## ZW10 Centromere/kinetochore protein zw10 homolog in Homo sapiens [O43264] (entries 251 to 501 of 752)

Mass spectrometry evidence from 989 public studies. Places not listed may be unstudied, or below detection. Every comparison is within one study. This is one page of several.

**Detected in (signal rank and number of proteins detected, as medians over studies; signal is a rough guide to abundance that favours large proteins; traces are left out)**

  BJ fibroblasts | no. 1300 of 2500 (1 study)
  A549 cells (Homo sapiens with Human adenovirus C serotype 5) | no. 1900 of 5600 (1 study)
  OV81.2 cells | no. 2200 of 7200 (1 study)
  skeletal muscle myotubes | no. 1500 of 3400 (2 studies, 960 to 2100)
  Kasumi-1 cells | no. 1700 of 4500 (3 studies, 1600 to 1900)
  A549 cells | no. 2100 of 6700 (22 studies, middle half 1600 to 2500)
  LM3 cells | no. 1900 of 5300 (1 study)
  WaGa cells (Homo sapiens with Merkel cell polyomavirus) | no. 1700 of 4200 (1 study)
  KCNR cells | no. 2400 of 8700 (1 study)
  astrocytes (Homo sapiens with Human immunodeficiency virus 1 with Severe acute respiratory syndrome coronavirus 2) | no. 2000 of 5600 (1 study)
  HEK293A cells | no. 1700 of 4400 (1 study)
  granulosa cells | no. 1800 of 4600 (3 studies, 1300 to 3400)
  A-498 cells | no. 2300 of 7400 (1 study)
  NB4 cells | no. 1800 of 4900 (2 studies, 1600 to 2000)
  colon organoids | no. 1500 of 3300 (3 studies, 1400 to 3100)
  U937 cells | no. 1900 of 5400 (6 studies, 1500 to 2400)
  synovial fibroblasts | no. 2000 of 6000 (1 study)
  SK-MEL-147 cells | no. 2400 of 8000 (1 study)
  HCT116 cells | no. 2000 of 5800 (27 studies, middle half 1700 to 2400)
  SUM159PT cells | no. 2000 of 5600 (5 studies, 1500 to 2700)
  SK-N-BE(2)-C cells | no. 1800 of 4700 (1 study)
  SGBS preadipocytes | no. 1400 of 2600 (1 study)
  BT-20 cells | no. 2100 of 6000 (2 studies, 2000 to 2200)
  BT-549 cells | no. 2200 of 7000 (3 studies, 1800 to 2700)
  glioblastoma cells | no. 2200 of 6800 (4 studies, 1500 to 4400)
  platelets | no. 1600 of 3500 (3 studies, 1400 to 2700)
  SUIT-2 cells | no. 1300 of 2500 (1 study)
  RERF-LC-KJ cells | no. 1500 of 3300 (1 study)
  MFM223 and MDA-MB-231 cells | no. 2200 of 6900 (1 study)
  iPSC-derived astrocytes | no. 2200 of 6800 (4 studies, 1400 to 4300)
  embryoid bodies | no. 2300 of 7200 (1 study)
  451Lu cells | no. 1700 of 4000 (1 study)
  DLD-1 cells | no. 1800 of 4600 (7 studies, 1200 to 3000)
  iPSC-derived retinal pigment epithelium | no. 2400 of 7600 (1 study)
  WPMY-1 cells | no. 1500 of 3100 (1 study)
  keratinocytes | no. 1800 of 4200 (5 studies, 1500 to 3400)
  enteroids | no. 2200 of 6300 (1 study)
  RPMI-8226 cells | no. 2100 of 6200 (2 studies, 1400 to 2900)
  Huh1 cells | no. 2100 of 5900 (2 studies, 1400 to 2800)
  MCF10A cells | no. 2200 of 6300 (7 studies, 1900 to 3300)
  umbilical vein endothelial cells | no. 2100 of 5600 (4 studies, 1300 to 3400)
  prostate cancer cells | no. 2500 of 8400 (2 studies, 2300 to 2800)
  podocytes | no. 1400 of 2700 (2 studies, 1400 to 1500)
  skin fibroblasts | no. 1800 of 4300 (6 studies, 670 to 3200)
  HPNE cells | no. 1900 of 4900 (1 study)
  MDA-MB-231 cells | no. 1900 of 4700 (32 studies, middle half 1600 to 2300)
  interventricular septum | no. 2000 of 5400 (1 study)
  KM12L4a cells | no. 2100 of 5600 (1 study)
  SCC13 cells | no. 1800 of 4400 (1 study)
  HBEC3-KT cells | no. 1900 of 4600 (1 study)
  Huh7 cells | no. 2400 of 7300 (10 studies, middle half 1900 to 2900)
  AC16 cells | no. 2200 of 6500 (2 studies, 2200 to 2300)
  2-cell embryo | no. 2200 of 6100 (1 study)
  oocytes | no. 1200 of 1900 (1 study)
  VCaP cells | no. 2200 of 6300 (2 studies, 1900 to 2500)
  MCF-7 cells | no. 2300 of 6400 (19 studies, middle half 2100 to 2500)
  differentiated neural progenitor cells | no. 2200 of 5900 (1 study)
  adrenal medulla | no. 1400 of 2400 (1 study)
  patient-derived tumoroids | no. 2300 of 6600 (1 study)
  SK-MEL-239 cells | no. 1900 of 4700 (1 study)
  HT-1080 cells | no. 2000 of 5000 (5 studies, 1200 to 2500)
  CD4+ T cells | no. 2500 of 7700 (2 studies, 2200 to 2700)
  hCMEC/D3 cells | no. 2100 of 5500 (2 studies, 2100 to 2200)
  HepG2 cells | no. 2200 of 6200 (19 studies, middle half 1800 to 2700)
  UPMM3 cells | no. 1600 of 3200 (1 study)
  PC-3 and PC-3M cells | no. 1500 of 2600 (1 study)
  dermal lymphatic endothelial cells | no. 1900 of 4600 (1 study)
  THP-1 cells (Homo sapiens with Semliki Forest virus) | no. 2000 of 4900 (1 study)
  iPSC-derived cortical neurons | no. 2100 of 5500 (2 studies, 1400 to 2800)
  HPAF-II cells | no. 1800 of 3800 (2 studies, 1700 to 1800)
  LP-1 cells | no. 2600 of 8100 (1 study)
  HMy2.C1R cells | no. 2500 of 7700 (1 study)
  OCI-AML3 cells | no. 1900 of 4300 (3 studies, 1700 to 2500)
  CD34+ bone marrow cells | no. 1900 of 4100 (1 study)
  OPM-2 cells | no. 2600 of 8100 (1 study)
  RKO cells | no. 2200 of 5900 (7 studies, 1500 to 4500)
  OVCAR-3 cells | no. 2700 of 8700 (2 studies, 2600 to 2800)
  A549-ACE2 cells (Homo sapiens with Severe acute respiratory syndrome coronavirus 2) | no. 2200 of 5700 (3 studies, 1600 to 3000)
  EBC-1 cells | no. 2500 of 7100 (1 study)
  HepAD38 cells | no. 1900 of 4400 (1 study)
  HFFF2 cells (Homo sapiens with Human betaherpesvirus 5) | no. 2400 of 6800 (1 study)
  PEER cells | no. 1700 of 3400 (1 study)
  T cells | no. 2000 of 4800 (4 studies, 1800 to 2400)
  HT-29 cells | no. 2500 of 7500 (5 studies, 1800 to 3600)
  Panc-1 cells | no. 2400 of 6600 (5 studies, 910 to 3100)
  MV4-11 cells | no. 2300 of 6300 (6 studies, 2000 to 3700)
  KM12 cells | no. 2200 of 5500 (2 studies, 2000 to 2400)
  peripheral blood AML blasts | no. 2200 of 5500 (1 study)
  Huh7 cells (Homo sapiens with Severe acute respiratory syndrome coronavirus 2) | no. 2300 of 5900 (2 studies, 1700 to 2800)
  pancreatic neuroendocrine neoplasm | no. 2500 of 7000 (1 study)
  BE(2)-C cells | no. 2200 of 5400 (2 studies, 1500 to 2900)
  skin organoid epidermis | no. 2500 of 7100 (1 study)
  induced neurons | no. 2400 of 6700 (4 studies, 1800 to 3000)
  MDA-MB-435 cells | no. 1300 of 2000 (1 study)
  OE19 cells | no. 1700 of 3200 (1 study)
  THP-1 cells | no. 2300 of 5900 (12 studies, middle half 2100 to 2700)
  HFF-1 cells | no. 2200 of 5400 (3 studies, 1700 to 2900)
  HFFF-TERT fibroblasts (Homo sapiens with human cytomegalovirus) | no. 2300 of 5800 (1 study)
  RPE1 cells | no. 1900 of 3800 (4 studies, 1800 to 2400)
  glioblastoma stem cells | no. 1600 of 2900 (2 studies, 1400 to 1800)
  iPSC-derived neurons | no. 2500 of 6900 (5 studies, 690 to 4400)
  dermal fibroblasts | no. 2300 of 5700 (8 studies, middle half 1600 to 2900)
  HLE-B3 cells | no. 2100 of 4600 (1 study)
  peripheral blood leukemia cells | no. 2300 of 5600 (3 studies, 2000 to 2300)
  Capan-2 cells | no. 2100 of 4900 (1 study)
  germinal vesicle oocytes | no. 2400 of 6000 (1 study)
  NCI-H292 cells | no. 2300 of 6000 (1 study)
  HFFF2 cells | no. 2500 of 6700 (1 study)
  A549-ACE2 cells | no. 2300 of 5700 (3 studies, 1600 to 3000)
  LS174T cells | no. 2100 of 4700 (2 studies, 1800 to 2400)
  MelJuSo cells | no. 2200 of 5000 (2 studies, 1700 to 2700)
  iPSC-derived cardiomyocytes | no. 2400 of 6200 (5 studies, 510 to 3800)
  LNCaP cells | no. 2400 of 6300 (5 studies, 1300 to 3500)
  skeletal muscle | no. 2000 of 4400 (4 studies, 1600 to 2600)
  H4 cells | no. 2200 of 5100 (1 study)
  AML blasts | no. 2400 of 5800 (2 studies, 2200 to 2500)
  intestinal epithelial cell monolayers | no. 2300 of 5500 (1 study)
  H441 cells | no. 2700 of 7700 (2 studies, 2400 to 3000)
  craniopharyngioma | no. 1900 of 3600 (1 study)
  SNU-387 cells | no. 2500 of 6300 (2 studies, 2400 to 2600)
  foreskin fibroblasts | no. 2200 of 5100 (2 studies, 1900 to 2600)
  KARPAS-45 cells | no. 1800 of 3400 (1 study)
  cortical organoids | no. 2200 of 4900 (4 studies, 1100 to 3600)
  OCI-AML2 cells | no. 2300 of 5200 (2 studies, 1900 to 2600)
  RCC4 cells | no. 2500 of 6300 (1 study)
  HCT-15 cells | no. 2300 of 5400 (1 study)
  HK-2 cells (Homo sapiens with Severe acute respiratory syndrome coronavirus 2) | no. 2100 of 4300 (1 study)
  trophectoderm stem cells | no. 1700 of 3000 (1 study)
  PEO1 cells | no. 2500 of 6300 (1 study)
  internal thoracic artery endothelial cells | no. 1700 of 3000 (1 study)
  pancreas | no. 2500 of 6200 (3 studies, 2100 to 3900)
  primary hepatocytes | no. 2300 of 5400 (2 studies, 2100 to 2600)
  RPTEC/TERT1 cells | no. 2000 of 4000 (1 study)
  LOUCY cells | no. 1900 of 3600 (1 study)
  A431 cells | no. 2800 of 7900 (3 studies, 2600 to 3400)
  H1792 cells | no. 1700 of 2900 (1 study)
  cholangiocytes | no. 2800 of 7500 (1 study)
  adipose tissue mast cells | no. 1700 of 3000 (1 study)
  neuroepithelial stem cells | no. 1800 of 3200 (1 study)
  mammary xenograft tumor (Homo sapiens with Mus musculus) | no. 2900 of 8100 (1 study)
  HMEC-1 cells | no. 1800 of 3300 (1 study)
  cardiac fibroblasts | no. 2000 of 3900 (1 study)
  esophageal epithelium | no. 1600 of 2500 (1 study)
  U251 cells | no. 2400 of 5400 (3 studies, 1800 to 2600)
  UPMD2 cells | no. 1800 of 3200 (1 study)
  ventricular zone | no. 1600 of 2600 (1 study)
  pancreatic tumor | no. 2900 of 8200 (2 studies, 2100 to 3700)
  mesangial cells | no. 2700 of 6800 (1 study)
  P12-ICHIKAWA cells | no. 1900 of 3300 (1 study)
  cerebral organoids | no. 2700 of 6800 (5 studies, 2100 to 2800)
  skin mast cells | no. 1800 of 2900 (1 study)
  HGEK-16 gingival keratinocytes | no. 1800 of 3100 (1 study)
  urothelial tumoroids | no. 2000 of 3800 (1 study)
  NLF cells | no. 1900 of 3600 (1 study)
  tumor | no. 2600 of 6200 (1 study)
  MKN cells | no. 1500 of 2200 (1 study)
  pancreatic duct-like organoids | no. 2300 of 5200 (2 studies, 2300 to 2400)
  triple-negative breast cancer cells | no. 1600 of 2300 (1 study)
  CCRF-CEM cells | no. 2000 of 3600 (1 study)
  sperm | no. 2300 of 5000 (4 studies, 2000 to 3100)
  heart left ventricle | no. 2700 of 6800 (2 studies, 2500 to 2900)
  iPSC-derived astrocytes (Homo sapiens with JC polyomavirus) | no. 2900 of 7600 (1 study)
  SW48 cells | no. 1900 of 3400 (1 study)
  143B cells | no. 2200 of 4500 (1 study)
  SUP-T1 cells | no. 1800 of 3100 (1 study)
  MOLT-16 cells | no. 1900 of 3400 (1 study)
  NCI-H2030 cells | no. 2500 of 5600 (2 studies, 1600 to 3400)
  iPSC-derived microglia | no. 2700 of 6700 (2 studies, 2000 to 3400)
  Ramos cells | no. 2200 of 4500 (5 studies, 1500 to 3100)
  OCI cells | no. 1800 of 2900 (1 study)
  UPMM2 cells | no. 1800 of 3000 (1 study)
  BxPC-3 cells | no. 1900 of 3400 (2 studies)
  ovarian tumor | no. 2900 of 7300 (3 studies, 2500 to 2900)
  KGN cells | no. 2100 of 4100 (3 studies)
  HPB-ALL cells | no. 1900 of 3200 (1 study)
  Calu-3 cells | no. 2900 of 7400 (2 studies, 1500 to 4300)
  ALL-SIL cells | no. 1900 of 3300 (1 study)
  prefrontal cortex | no. 3100 of 8500 (1 study)
  SK-OV-3 cells | no. 2300 of 4900 (2 studies, 1700 to 3000)
  kidney | no. 2400 of 5200 (2 studies)
  MEL202 R625G-DEG cells | no. 3000 of 7900 (1 study)
  breast cell lines | no. 1600 of 2300 (1 study)
  glioblastoma primary cells | no. 1900 of 3200 (1 study)
  HPDE cells | no. 1700 of 2500 (1 study)
  mobilized peripheral blood CD34+ cells | no. 3100 of 8300 (1 study)
  low-grade serous ovarian cancer cells | no. 2000 of 3400 (1 study)
  hematopoietic stem cells | no. 2000 of 3500 (1 study)
  bone marrow plasma cells | no. 2400 of 4900 (2 studies, 2100 to 2700)
  SU-DIPGXIII cells | no. 1700 of 2600 (1 study)
  SiHa cells (Homo sapiens with Human papillomavirus type 16) | no. 2100 of 3900 (1 study)
  CuFi-5 cells | no. 2100 of 3700 (1 study)
  activated CD4+ T cells | no. 2000 of 3400 (1 study)
  NCI-H1650 cells | no. 2000 of 3300 (1 study)
  skin | no. 2500 of 5200 (1 study)
  cultured adipocytes | no. 2700 of 6000 (1 study)
  pericytes | no. 2800 of 6500 (1 study)
  pluripotent stem cells | no. 2600 of 5600 (1 study)
  HEL cells | no. 2600 of 5500 (1 study)
  esophagus | no. 2600 of 5800 (3 studies, 1200 to 3300)
  neural stem cell spheroids | no. 1800 of 2600 (1 study)
  stem cell-derived cardiomyocyte aggregates | no. 2200 of 4000 (1 study)
  colorectal tumor | no. 3100 of 8000 (2 studies, 2900 to 3400)
  K029A cells | no. 2800 of 6600 (1 study)
  retinal pigment epithelium | no. 3000 of 7100 (1 study)
  22Rv1 cells | no. 2600 of 5600 (6 studies, 1300 to 3000)
  trophoblast stem cells | no. 2500 of 5200 (2 studies, 1600 to 3500)
  ES-2 cells | no. 2400 of 4800 (1 study)
  pluripotent stem cell-derived neurons | no. 2200 of 4100 (1 study)
  MEG-01 cells | no. 3000 of 7300 (2 studies, 2400 to 3600)
  ARPE-19 cells | no. 2900 of 6600 (2 studies, 2500 to 3200)
  colon cancer cells | no. 2800 of 6100 (1 study)
  iPSC-derived podocytes | no. 2100 of 3400 (1 study)
  LGG275 astrocytoma cells | no. 2600 of 5300 (1 study)
  HSB-2 cells | no. 2100 of 3300 (1 study)
  adipose-derived stem cells | no. 2000 of 3100 (1 study)
  cerebral cortex | no. 2400 of 4600 (2 studies, 2300 to 2600)
  AML cells | no. 2700 of 5800 (4 studies, 670 to 3600)
  SNU-423 cells | no. 2900 of 6600 (1 study)
  Huh-7 Lunet cells | no. 1900 of 2700 (1 study)
  endothelial colony forming cells | no. 3300 of 8300 (1 study)
  LUHMES cells | no. 2500 of 4700 (2 studies, 2400 to 2500)
  coronary artery endothelial cells | no. 2300 of 3900 (2 studies, 2000 to 2500)
  DKFZ-BT66 cells | no. 2700 of 5700 (1 study)
  leukemic stem/progenitor cells | no. 3200 of 7800 (1 study)
  H4 neuroglioma cells | no. 2100 of 3500 (1 study)
  brain organoids (Homo sapiens with Oropouche virus) | no. 2600 of 5200 (1 study)
  jejunal enteroids | no. 3000 of 6700 (1 study)
  peripheral blood leukocytes | no. 2300 of 4100 (1 study)
  QBI-293 cells | no. 3000 of 7000 (1 study)
  HCC1937 cells | no. 2300 of 4100 (1 study)
  SCC61 cells | no. 2100 of 3300 (1 study)
  frontal lobe | no. 2000 of 3000 (1 study)
  hepatocytes | no. 2600 of 5100 (3 studies, 2500 to 2800)
  hepatocyte spheroids | no. 2200 of 3700 (1 study)
  NBL-S cells | no. 2300 of 3900 (1 study)
  epithelial cells | no. 2000 of 2900 (1 study)
  colon goblet cells | no. 3000 of 6800 (1 study)
  myoblasts (Homo sapiens with Zika virus) | no. 2100 of 3300 (1 study)
  AMO-1 cells | no. 2300 of 3900 (2 studies, 1500 to 3200)
  Burkitt lymphoma tumor | no. 2600 of 4900 (1 study)
  myoblasts | no. 2200 of 3400 (1 study)
  HK-2 cells | no. 2500 of 4600 (2 studies, 2100 to 2900)
  articular chondrocytes | no. 3200 of 7200 (1 study)
  pancreatic tumor epithelium | no. 2100 of 3200 (1 study)
  HGEK-16 gingival keratinocytes (Homo sapiens with Aggregatibacter aphrophilus) | no. 2100 of 3300 (1 study)
  H460 cells | no. 3000 of 6500 (1 study)
  JHOC-5 cells | no. 3100 of 6900 (2 studies, 2700 to 3500)
  ChiPS4 cells | no. 2300 of 3900 (1 study)
  BT40 cells | no. 2500 of 4600 (1 study)
  U-87 MG cells | no. 3300 of 7900 (2 studies, 2600 to 4100)
  honeycomb cyst airway | no. 2200 of 3500 (1 study)